Title: Oryza sativa Photosystem I P700 chlorophyll a apoprotein A2 (psaB)

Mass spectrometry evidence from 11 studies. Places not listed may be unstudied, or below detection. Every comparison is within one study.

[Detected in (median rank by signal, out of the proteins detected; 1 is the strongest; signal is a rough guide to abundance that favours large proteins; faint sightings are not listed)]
• leaf [no. 44 of 6800 (6 studies, 9 to 460)]
• shoot [no. 99 of 4300 (1 study)]
• shoot (Oryza sativa with Rhizoctonia solani) [no. 120 of 4300 (1 study)]
• seedling [no. 970 of 4200 (1 study)]
• seed [no. 2500 of 6000 (1 study)]

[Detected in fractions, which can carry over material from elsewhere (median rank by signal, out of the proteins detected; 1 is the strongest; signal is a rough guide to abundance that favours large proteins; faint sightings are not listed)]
• chloroplasts, membranes [no. 15 of 440 (1 study)]
• shoot, extracellular vesicles (Oryza sativa with Rhizoctonia solani) [no. 69 of 3300 (1 study)]
• shoot, extracellular vesicles [no. 100 of 3900 (1 study)]
• leaf, plasma membrane [no. 470 of 2000 (1 study)]

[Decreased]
• leaves of greenhouse-grown Oryza sativa cv. Nipponbare plants | Schizotetranychus oryzae infestation vs control | 1.8× (n=3)

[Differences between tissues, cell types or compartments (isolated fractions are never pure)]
• Oryza sativa | seed vs leaf | 30× lower (n=3)